Protein SOF1 (SOF1) in Saccharomyces cerevisiae

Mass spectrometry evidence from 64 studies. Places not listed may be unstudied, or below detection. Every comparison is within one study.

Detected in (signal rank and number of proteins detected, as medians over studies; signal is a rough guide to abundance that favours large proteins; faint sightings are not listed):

* cultured cells: #1400 of 3500 (56 studies, middle half 1100 to 1800)

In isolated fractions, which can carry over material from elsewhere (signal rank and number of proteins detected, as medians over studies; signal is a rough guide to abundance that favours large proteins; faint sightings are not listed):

* cultured cells, crude membranes: #120 of 3500 (1 study)
* cultured cells, chromatin: #160 of 4300 (2 studies, 140 to 180)
* cultured cells, carbonate-washed membranes: #250 of 2900 (1 study)
* cultured cells, nucleus: #320 of 3400 (1 study)
* cultured cells, 78,000 g pellet: #320 of 2800 (1 study)
* cultured cells, pellet fraction (high molecular weight complexes): #200 of 830 (1 study)
* cultured cells, 24,000 g pellet: #430 of 3400 (1 study)
* cultured cells, 12,000 g pellet: #640 of 3600 (1 study)
* cultured cells, insoluble fraction: #690 of 2800 (1 study)
* cultured cells, mitochondria: #780 of 3000 (1 study)
* cultured cells, 6,000 g pellet: #1100 of 4000 (1 study)
* cultured cells, 1,000 g pellet: #1100 of 3900 (1 study)

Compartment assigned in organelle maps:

* nucleus: yeast cells

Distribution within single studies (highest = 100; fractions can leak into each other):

* fractions of cultured cells: crude membranes 100, carbonate-washed membranes 74, ER membranes, Rtn1 immunoisolation 65, whole 51
* fractions of cultured cells: 78,000 g pellet 100, 24,000 g pellet 80, 12,000 g pellet 58, 1,000 g pellet 41, down to cytosol 16

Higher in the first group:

* 2 h recovery vs YPE growth, wild type, in Saccharomyces cerevisiae cells: 2x (n=3)
* heat stress (39 C) vs unstressed, in formaldehyde cross-linked total lysate (low-speed clarified) of Saccharomyces cerevisiae cells expressing Myc-tagged Tpk3: 2x (n=3)

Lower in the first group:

* tunicamycin (4 h) vs untreated, in wild-type Saccharomyces cerevisiae cells grown in SCD medium: 2.6x (n=4)
* tunicamycin (4 h) vs untreated, in rpn4 deletion cells, in wild-type Saccharomyces cerevisiae cells grown in SCD medium: 2.1x (n=4)
* Zeocin vs untreated, in wild-type cells, in chromatin fraction of alpha-factor G1-arrested Saccharomyces cerevisiae cells: 2.6x (n=3)
* 42 °C for 60 min vs 25 °C, Hsf1-depleted Msn2/4-deleted cells, in Saccharomyces cerevisiae cells: 1.8x (n=3)
* Hsf1 depletion with Msn2/Msn4 deletion vs wild type, at 42 °C for 60 min, in Saccharomyces cerevisiae cells: 1.9x (n=3)
* 42 °C for 30 min vs 25 °C, Hsf1-depleted Msn2/4-deleted cells, in Saccharomyces cerevisiae anchor-away strain cells: 1.7x (n=3)
* Hsf1 depletion with Msn2/Msn4 deletion vs control strain, at 42 °C for 30 min, in Saccharomyces cerevisiae anchor-away strain cells: 1.5x (n=3)
* UPF3 deletion vs wild type, in Saccharomyces cerevisiae cells: 1.6x (n=4)
* desiccated and rehydrated soluble fraction vs total lysate, in clarified lysate of Saccharomyces cerevisiae BY4742 cells from log-phase culture: 1.9x (n=3)
* 2 ug/ml tunicamycin (3 h) vs untreated, in whole-cell homogenate of Saccharomyces cerevisiae (strain SSY122) cells grown in SCD medium: 1.7x (n=3)
* ethanol vs glucose as carbon source, wild type, in Saccharomyces cerevisiae cells: 2.2x (n=4)

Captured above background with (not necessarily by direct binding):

* eGFP-Atg8 pull-down (wild-type Ede1) vs untagged control, in anti-GFP pull-downs from rapamycin-treated Saccharomyces cerevisiae cells: 5.9x (n=4)
* eGFP-Atg8 pull-down (Ede1 AIM mutant) vs untagged control, in anti-GFP pull-downs from rapamycin-treated Saccharomyces cerevisiae cells: 9x (n=4)
* Pwp2-GFP pull-down vs GFP alone, both with empty vector, in GFP-Trap pull-downs from baker's yeast cells: 150x (n=4)
* Pwp2-GFP pull-down vs GFP alone, both with b2-DHFR clogger induced, in GFP-Trap pull-downs from baker's yeast cells: 170x (n=4)
* Utp18-GFP pull-down vs GFP alone, both with empty vector, in GFP-Trap pull-downs from baker's yeast cells: 85x (n=4)
* Utp18-GFP pull-down vs GFP alone, both with b2-DHFR clogger induced, in GFP-Trap pull-downs from baker's yeast cells: 97x (n=4)

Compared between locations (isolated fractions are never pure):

* pellet vs supernatant fraction, unstressed, in high-speed sedimentation fractions of cross-linked lysate of Saccharomyces cerevisiae cells expressing Myc-tagged Tpk3: 17x higher (n=3)
* Elo3-isolated ER membranes vs whole cell lysate, in Saccharomyces cerevisiae cells expressing Elo3 bait grown in SCD complete medium: 3x lower (n=3)
* Rtn1-isolated ER membranes vs whole cell lysate, in Saccharomyces cerevisiae cells expressing Rtn1 bait grown in SCD complete medium: 2.7x lower (n=3)

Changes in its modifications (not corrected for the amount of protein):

* S165 phosphorylation (P33750): rapamycin for 1 h vs untreated, in npr1 deletion cells, in Saccharomyces cerevisiae cells grown in synthetic dextrose complete medium: 1.6x lower (n=3)